## Felis catus NARS1 – Asparagine--tRNA ligase, cytoplasmic

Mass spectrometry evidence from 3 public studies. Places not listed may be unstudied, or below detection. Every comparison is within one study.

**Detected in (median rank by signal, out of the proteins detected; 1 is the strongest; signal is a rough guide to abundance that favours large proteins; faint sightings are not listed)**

• renal medulla | #1000 of 2400 (1 study)
• renal cortex | #1200 of 2600 (1 study)
• oocytes | #1400 of 3200 (1 study)
• skeletal muscle | #1200 of 2100 (1 study)